**ARPC1A Actin-related protein 2/3 complex subunit 1A, Bos taurus**

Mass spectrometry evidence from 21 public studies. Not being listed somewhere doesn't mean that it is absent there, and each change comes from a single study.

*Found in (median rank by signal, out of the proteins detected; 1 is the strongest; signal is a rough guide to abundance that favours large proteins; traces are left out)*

- rumen epithelium [#400 of 3000 (1 study)]
- myoblasts [#700 of 4800 (1 study)]
- anterior pituitary [#640 of 3800 (1 study)]
- granulosa cells [#690 of 4100 (1 study)]
- arcuate nucleus [#710 of 4300 (1 study)]
- liver [#320 of 720 (1 study)]
- kidney [#1100 of 5200 (1 study)]
- MDBK cells [#870 of 3100 (1 study)]
- soft palate epithelial cells (Bos taurus with Foot-and-mouth disease virus) [#780 of 2400 (1 study)]
- MDBK cells (Bos taurus with Caprine alphaherpesvirus 1) [#900 of 3100 (1 study)]
- cerebral cortex [#580 of 1200 (1 study)]
- oocytes [#490 of 840 (1 study)]
- submandibular gland [#990 of 3100 (1 study)]
- blastocyst [#860 of 2200 (2 studies, 710 to 1000)]
- testis [#1300 of 4400 (1 study)]
- corpus luteum [#850 of 1700 (1 study)]
- vitreous humor [#800 of 1200 (1 study)]
- cumulus cells [#1300 of 2100 (1 study)]
- embryo [#1200 of 1700 (1 study)]

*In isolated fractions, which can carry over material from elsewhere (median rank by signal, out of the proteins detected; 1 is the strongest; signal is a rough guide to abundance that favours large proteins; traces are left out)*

- lens cortex, insoluble fraction [#260 of 1200 (1 study)]
- oviduct, decellularized extracellular matrix [#450 of 2500 (1 study)]
- ovarian medulla, decellularized extracellular matrix [#480 of 2200 (1 study)]